# Proteome of nematocyst preparations from tentacles of the sea anemone Actinia fragacea [1-267 of 2141]

Nematocysts are the stinging capsules of cnidarians, which discharge a tubule and inject venom. Here they were released from dissected tentacles of Actinia fragacea by osmotic lysis in cold distilled water, then filtered and pelleted by centrifugation. Proteins were identified against gene models of the related Actinia tenebrosa and other cnidarians, so names are assigned by homology.

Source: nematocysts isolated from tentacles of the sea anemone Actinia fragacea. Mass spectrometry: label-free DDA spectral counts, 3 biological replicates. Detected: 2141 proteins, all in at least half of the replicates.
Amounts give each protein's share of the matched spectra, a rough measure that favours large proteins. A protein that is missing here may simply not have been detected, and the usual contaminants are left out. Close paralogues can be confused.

1. LOC116301916 Actin, cytoplasmic-like	1.9%
2. LOC116302485 Major antigen-like	1.8%
3. LOC116299520 Myosin heavy chain, striated muscle-like isoform X1	1.6%
4. B9W5G6 DELTA-actitoxin-Afr1a	1.5%
5. LOC116308157 Spectrin alpha chain, non-erythrocytic 1-like	1.3%
6. LOC116305872 Filamin-A-like	1%
7. LOC116290061 Spectrin beta chain	0.84%
8. LOC116307794 Myosin-10-like	0.84%
9. LOC116303497 Tubulin beta chain	0.83%
10. LOC116290938 Uncharacterized protein LOC116290938	0.74%
11. LOC116289407 Histone H4	0.65%
12. LOC116308019 Nesprin-1-like	0.59%
13. LOC116288695 Tubulin alpha chain	0.54%
14. LOC116303332 Clathrin heavy chain	0.51%
15. LOC116301995 GRIP and coiled-coil domain-containing protein 2-like	0.5%
16. LOC116287602 GFP-like non-fluorescent chromoprotein FP595	0.47%
17. LOC116297027 Alpha-actinin-1-like	0.47%
18. LOC116299720 Dynein heavy chain, cytoplasmic	0.42%
19. LOC116287357 Uncharacterized protein LOC116287357	0.42%
20. LOC116307005 Uncharacterized protein LOC116307005	0.4%
21. LOC116288647 Heat shock cognate 71 kDa protein	0.4%
22. LOC116292858 Failed axon connections homolog	0.35%
23. LOC116290152 Ankyrin-3-like	0.35%
24. LOC116305986 Actin, cytoplasmic-like	0.32%
25. LOC116305101 ATP synthase subunit beta	0.31%
26. LOC116304195 Talin-2-like	0.31%
27. LOC116303070 phosphoenolpyruvate carboxykinase (GTP)	0.31%
28. LOC116297172 MAM and LDL-receptor class A domain-containing protein 2-like	0.3%
29. LOC116304863 Endoplasmin-like	0.29%
30. LOC116305200 Trefoil factor 2-like	0.29%
31. LOC116301725 Heat shock protein HSP 90-alpha-like	0.28%
32. LOC116300251 Gelsolin-like protein 1	0.28%
33. LOC116302482 Major antigen-like	0.27%
34. LOC116286621 Uncharacterized protein LOC116286621	0.26%
35. LOC116303629 Tropomyosin-like	0.26%
36. LOC116298974 Microtubule-associated protein futsch-like	0.26%
37. LOC116297980 Sodium/potassium-transporting ATPase subunit alpha	0.26%
38. LOC116295368 Protein disulfide-isomerase	0.26%
39. LOC116290231 Uncharacterized protein LOC116290231	0.25%
40. LOC116296709 Adseverin-like	0.25%
41. LOC116296285 Lethal(2) giant larvae protein homolog 1-like isoform X1	0.25%
42. LOC116298213 Endoplasmic reticulum chaperone BIP	0.25%
43. LOC116300252 Gelsolin-like protein 1 isoform X1	0.25%
44. LOC116298543 Uncharacterized protein LOC116298543	0.24%
45. LOC116302752 vesicle-fusing ATPase	0.24%
46. LOC116299282 ATP synthase subunit alpha	0.23%
47. LOC116296688 Uncharacterized protein LOC116296688	0.22%
48. LOC116294619 Betaine--homocysteine S-methyltransferase 1-like	0.22%
49. A0A515MEN7 DELTA-actitoxin-Afr1c	0.22%
50. LOC116294198 Translation elongation factor 2-like	0.21%
51. LOC116287358 Uncharacterized protein LOC116287358 isoform X1	0.21%
52. LOC116303168 Radixin-like	0.21%
53. LOC116292719 Calpain-B-like isoform X1	0.21%
54. LOC116288771 Fructose-bisphosphate aldolase	0.21%
55. LOC116289450 Nascent polypeptide-associated complex subunit alpha, muscle-specific form-like isoform X1	0.21%
56. LOC116291256 Myoferlin-like isoform X1	0.21%
57. LOC116303639 Isocitrate dehydrogenase	0.2%
58. LOC116286391 Propionyl-CoA carboxylase alpha chain, mitochondrial	0.2%
59. LOC116306100 Lamin-A-like isoform X1	0.2%
60. LOC116296163 Uncharacterized protein LOC116296163 isoform X1	0.2%
61. LOC116306798 Unconventional myosin-VI-like isoform X1	0.2%
62. LOC116304787 14-3-3-like protein	0.19%
63. LOC116305499 Neurogenic locus notch homolog protein 1-like isoform X1	0.19%
64. LOC116289070 Uncharacterized protein LOC116289070	0.19%
65. LOC116288075 Titin-like isoform X3	0.19%
66. LOC116307316 Cytosolic non-specific dipeptidase-like isoform X1	0.19%
67. LOC116294151 Elongation factor 1-alpha	0.19%
68. LOC116309061 Calmodulin-like protein 12	0.19%
69. LOC116293413 Mucin-5AC-like	0.19%
70. LOC116301742 Extended synaptotagmin-2-A-like isoform X1	0.18%
71. LOC116293930 RNA helicase	0.18%
72. LOC116290534 Rootletin-like isoform X1	0.18%
73. LOC116297526 Enolase	0.18%
74. LOC116288205 NACHT domain- and WD repeat-containing protein 1-like isoform X1	0.18%
75. LOC116306312 Uncharacterized protein LOC116306312	0.18%
76. LOC116307796 Aminopeptidase	0.17%
77. LOC116301660 Rab GDP dissociation inhibitor	0.17%
78. LOC116300772 Catalase	0.17%
79. LOC116289639 Uncharacterized protein LOC116289639	0.17%
80. LOC116303434 Uncharacterized protein LOC116303434 isoform X1	0.17%
81. LOC116296731 60 kDa heat shock protein, mitochondrial-like	0.17%
82. LOC116292297 Adenylyl cyclase-associated protein	0.16%
83. LOC116288924 Band 4.1-like protein 1	0.16%
84. LOC116294664 Uncharacterized protein LOC116294664 isoform X1	0.16%
85. LOC116288931 Flotillin-2a-like	0.16%
86. LOC116294986 Uncharacterized protein LOC116294986	0.16%
87. LOC116290094 Dolichyl-diphosphooligosaccharide--protein glycosyltransferase subunit 2	0.16%
88. LOC116296092 Alpha-1,4 glucan phosphorylase	0.16%
89. LOC116296815 Alpha-adducin-like	0.16%
90. LOC116299831 Catenin alpha-2-like	0.16%
91. LOC116308665 Flotillin-1-like	0.15%
92. LOC116299112 Adenosylhomocysteinase	0.15%
93. LOC116298539 Voltage-dependent anion-selective channel protein 2-like	0.15%
94. LOC116292966 Vitellogenin-1-like isoform X1	0.15%
95. LOC116309075 RNA-binding protein 25-like isoform X1	0.15%
96. LOC116297801 Uncharacterized protein LOC116297801	0.15%
97. LOC116302420 Aminopeptidase W07G4.4	0.15%
98. LOC116303713 Melanotransferrin-like	0.15%
99. LOC116306201 Actin-related protein 3	0.15%
100. LOC116289168 Retinal dehydrogenase 1-like	0.15%
101. LOC116300146 Glyceraldehyde-3-phosphate dehydrogenase	0.15%
102. LOC116307343 Calreticulin	0.14%
103. LOC116294644 E1 ubiquitin-activating enzyme	0.14%
104. LOC116297454 Ras GTPase-activating-like protein IQGAP1 isoform X1	0.14%
105. LOC116297261 Hemicentin-1-like	0.14%
106. LOC116297236 Fascin	0.14%
107. LOC116303199 Uncharacterized protein LOC116303199	0.14%
108. LOC116308481 Annexin	0.14%
109. LOC116300296 serine--tRNA ligase	0.14%
110. LOC116302224 Pyruvate carboxylase	0.14%
111. LOC116308302 Lipoxygenase homology domain-containing protein 1-like	0.13%
112. LOC116307187 Tight junction protein ZO-1-like isoform X1	0.13%
113. LOC116290889 Major vault protein	0.13%
114. LOC116302554 Uncharacterized protein LOC116302554	0.13%
115. LOC116306116 Uncharacterized protein LOC116306116	0.13%
116. LOC116293970 Coronin	0.13%
117. LOC116300912 60S ribosomal protein L4-like	0.13%
118. LOC116302738 Ras-related protein Rab-1A	0.13%
119. LOC116299674 Complement C1q subcomponent subunit B-like isoform X1	0.13%
120. LOC116299049 Glycine-rich RNA-binding protein-like isoform X1	0.13%
121. LOC116298244 H(+)-transporting two-sector ATPase	0.13%
122. LOC116296968 Nucleoside diphosphate kinase	0.13%
123. LOC116287870 Malate dehydrogenase	0.13%
124. LOC116305119 40S ribosomal protein S8	0.13%
125. LOC116294080 Tubulin alpha chain	0.13%
126. LOC116298675 Actin-interacting protein 1	0.13%
127. LOC116293545 Multifunctional fusion protein	0.13%
128. LOC116288248 T-complex protein 1 subunit alpha	0.13%
129. LOC116306387 Fimbrin	0.13%
130. LOC116287940 Beta-hexosaminidase	0.12%
131. LOC116295717 Tropomyosin-2-like	0.12%
132. LOC116289398 T-complex protein 1 subunit beta	0.12%
133. LOC116293823 Vinculin	0.12%
134. LOC116301252 40S ribosomal protein S3	0.12%
135. LOC116294017 Actin, non-muscle 6.2-like	0.12%
136. LOC116287354 Small ribosomal subunit protein eS1	0.12%
137. LOC116300021 Pyruvate kinase	0.12%
138. LOC116305890 10-formyltetrahydrofolate dehydrogenase	0.12%
139. LOC116296164 Hemicentin-1-like	0.12%
140. LOC116292777 Vitelline membrane outer layer protein 1 homolog	0.12%
141. LOC116301251 Glutamate dehydrogenase	0.12%
142. LOC116299999 Phosphoglycerate kinase	0.12%
143. LOC116291172 Small ribosomal subunit protein uS5	0.12%
144. LOC116292758 Uncharacterized protein LOC116292758	0.12%
145. LOC116288528 Aspartate aminotransferase, mitochondrial	0.12%
146. LOC116305206 Sorcin-like isoform X1	0.12%
147. LOC116292641 AP complex subunit beta	0.12%
148. LOC116294130 Coatomer subunit alpha	0.11%
149. LOC116307765 dihydropyrimidinase	0.11%
150. LOC116299569 Aspartate--tRNA ligase, cytoplasmic	0.11%
151. LOC116301417 Ras-related protein Rab-7a	0.11%
152. LOC116290901 Vigilin-like	0.11%
153. LOC116298808 Cullin-associated NEDD8-dissociated protein 1-like isoform X1	0.11%
154. LOC116301142 14-3-3-like protein 2	0.11%
155. LOC116299669 Cuticle collagen 1-like	0.11%
156. LOC116292546 Golgi apparatus protein 1-like isoform X1	0.11%
157. LOC116290234 Transgelin	0.11%
158. LOC116291719 Aspartate aminotransferase	0.11%
159. LOC116306661 Polyamine oxidase 1-like	0.11%
160. LOC116291185 Actin-related protein 2/3 complex subunit	0.11%
161. LOC116290685 40S ribosomal protein S4	0.11%
162. LOC116298139 heme oxygenase (biliverdin-producing)	0.11%
163. LOC116299765 60S acidic ribosomal protein P0	0.11%
164. LOC116304116 Trifunctional enzyme subunit alpha, mitochondrial	0.11%
165. LOC116297462 Sorting nexin-2	0.11%
166. LOC116307558 F-actin-capping protein subunit alpha	0.11%
167. LOC116297525 Guanine nucleotide-binding protein subunit beta-1	0.11%
168. LOC116289442 Uncharacterized protein LOC116289442	0.1%
169. LOC116306122 T-complex protein 1 subunit gamma	0.1%
170. LOC116289565 Actin-related protein 2	0.1%
171. LOC116305465 Ras-like GTP-binding protein RHO	0.1%
172. LOC116291799 RNA helicase	0.1%
173. LOC116302200 T-complex protein 1 subunit eta	0.1%
174. LOC116287637 Glyoxylate reductase/hydroxypyruvate reductase	0.1%
175. LOC116294988 Vacuolar protein sorting-associated protein 13A-like	0.1%
176. LOC116298753 Tauropine dehydrogenase-like	0.1%
177. LOC116299150 Calcyphosin-like protein	0.1%
178. LOC116288374 Malate dehydrogenase	0.099%
179. LOC116299976 Protein disulfide-isomerase	0.099%
180. LOC116290008 Uncharacterized protein LOC116290008	0.099%
181. LOC116298079 Coatomer subunit beta	0.098%
182. LOC116290673 Actin-depolymerizing factor 3-like	0.098%
183. LOC116303995 RNA helicase	0.097%
184. LOC116288167 Guanine nucleotide-binding protein subunit alpha	0.097%
185. LOC116298534 Glutamate dehydrogenase	0.097%
186. LOC116308679 Guanylate-binding protein 2-like	0.096%
187. LOC116287567 T-complex protein 1 subunit delta	0.096%
188. LOC116301225 Sorting nexin	0.096%
189. LOC116303685 F-actin-capping protein subunit beta	0.096%
190. LOC116303176 SH3 domain-binding glutamic acid-rich-like protein	0.095%
191. LOC116289900 Uncharacterized protein LOC116289900	0.094%
192. LOC116299766 Four and a half LIM domains protein 2-like	0.093%
193. LOC116295532 Multiple C2 and transmembrane domain-containing protein 1-like isoform X1	0.093%
194. LOC116301312 Histidine triad nucleotide-binding protein 1-like	0.093%
195. LOC116305449 Mitochondrial-processing peptidase subunit beta	0.093%
196. LOC116297504 Betaine--homocysteine S-methyltransferase 1-like isoform X1	0.093%
197. LOC116299016 Calcium-transporting ATPase	0.092%
198. LOC116294961 Reticulocalbin-3	0.092%
199. LOC116293718 CSC1-like protein ERD4	0.092%
200. LOC116295634 Prohibitin	0.092%
201. A0A515MEM9 DELTA-actitoxin-Afr1e	0.091%
202. LOC116297489 Myosin-2 essential light chain-like	0.091%
203. LOC116308546 Uncharacterized protein LOC116308546	0.091%
204. LOC116298646 cathepsin X	0.09%
205. LOC116303169 Radixin-like	0.09%
206. LOC116301764 Protein disulfide-isomerase	0.09%
207. LOC116305384 protein disulfide-isomerase	0.09%
208. LOC116294612 40S ribosomal protein S6	0.089%
209. LOC116297729 Protein CutA homolog	0.089%
210. LOC116298194 glutamine--fructose-6-phosphate transaminase (isomerizing)	0.089%
211. LOC116289167 Aldehyde dehydrogenase, mitochondrial-like	0.089%
212. LOC116294454 Citrate synthase	0.089%
213. LOC116308659 Retinal dehydrogenase 1-like	0.089%
214. LOC116296580 Stress-70 protein, mitochondrial-like	0.088%
215. LOC116295461 Serine hydroxymethyltransferase	0.088%
216. LOC116301113 Alanine--glyoxylate aminotransferase	0.088%
217. LOC116304173 Mechanosensory protein 2-like	0.088%
218. LOC116290694 T-complex protein 1 subunit theta	0.088%
219. LOC116286817 Propionyl-CoA carboxylase beta chain, mitochondrial	0.086%
220. LOC116286995 Peptidyl-prolyl cis-trans isomerase	0.086%
221. LOC116305455 transketolase	0.086%
222. LOC116298252 Serine/threonine-protein phosphatase 2A 65 kDa regulatory subunit A alpha isoform-like	0.084%
223. LOC116294998 Tubulin alpha-3 chain-like	0.084%
224. LOC116301791 ADP-ribosylation factor	0.084%
225. LOC116294985 Uncharacterized protein LOC116294985	0.084%
226. LOC116306804 Tropomyosin-1-like	0.084%
227. LOC116286467 14-3-3-like protein 2	0.084%
228. LOC116287372 Polyadenylate-binding protein	0.084%
229. LOC116288721 RNA helicase	0.083%
230. LOC116300248 Gelsolin-like protein 1	0.083%
231. LOC116288814 Phosphotriesterase-related protein-like	0.083%
232. LOC116307821 Methionine--tRNA ligase, cytoplasmic	0.083%
233. LOC116290139 Uncharacterized protein LOC116290139	0.083%
234. LOC116295432 EGF and laminin G domain-containing protein-like	0.083%
235. LOC116305171 NAD(P) transhydrogenase, mitochondrial	0.083%
236. LOC116294387 fumarate hydratase	0.083%
237. LOC116295164 Uncharacterized protein LOC116295164	0.082%
238. LOC116299018 Heat shock 70 kDa protein 4-like isoform X1	0.082%
239. LOC116306645 Large ribosomal subunit protein uL13	0.082%
240. LOC116298803 Integumentary mucin C.1-like	0.082%
241. LOC116302957 ATP-citrate synthase	0.081%
242. LOC116295640 T-complex protein 1 subunit epsilon	0.081%
243. LOC116295811 Coadhesin-like	0.081%
244. LOC116302305 Heterogeneous nuclear ribonucleoprotein R-like	0.081%
245. LOC116298880 Small ribosomal subunit protein uS4	0.081%
246. LOC116303099 Aminopeptidase	0.081%
247. LOC116301406 Succinate-semialdehyde dehydrogenase	0.081%
248. LOC116295444 Catenin beta-like	0.081%
249. LOC116289539 60S ribosomal protein L3-like	0.08%
250. LOC116287130 Uncharacterized protein LOC116287130 isoform X1	0.08%
251. LOC116302483 Major antigen-like	0.08%
252. LOC116297113 Glycine cleavage system P protein	0.079%
253. LOC116306377 Cysteine and glycine-rich protein 1-like	0.079%
254. LOC116305138 Succinate--CoA ligase	0.079%
255. LOC116307851 Uncharacterized protein LOC116307851	0.079%
256. LOC116297255 Protein kinase C	0.078%
257. LOC116289914 Staphylococcal nuclease domain-containing protein 1	0.078%
258. LOC116289095 C-1-tetrahydrofolate synthase, cytoplasmic	0.078%
259. LOC116290634 Dolichyl-diphosphooligosaccharide--protein glycosyltransferase subunit 1	0.078%
260. LOC116297965 Bifunctional glutamate/proline--tRNA ligase	0.078%
261. LOC116287649 26S proteasome non-ATPase regulatory subunit 2	0.078%
262. LOC116286412 small monomeric GTPase	0.078%
263. LOC116293538 Uncharacterized protein LOC116293538 isoform X1	0.078%
264. LOC116298756 Ras-related protein Rab-2	0.077%
265. LOC116293155 Succinate dehydrogenase [ubiquinone] flavoprotein subunit, mitochondrial	0.077%
266. LOC116291922 Large ribosomal subunit protein eL6	0.076%
267. LOC116292694 Hemicentin-2-like	0.076%

The actinoporin DELTA-actitoxin-Afr1a is among the most abundant proteins. The preparation is crude: cytoskeletal proteins such as actin, myosin heavy chain-like and spectrin, together with histone H4, clathrin and ER chaperones, show that tentacle cell material co-purified with the capsules.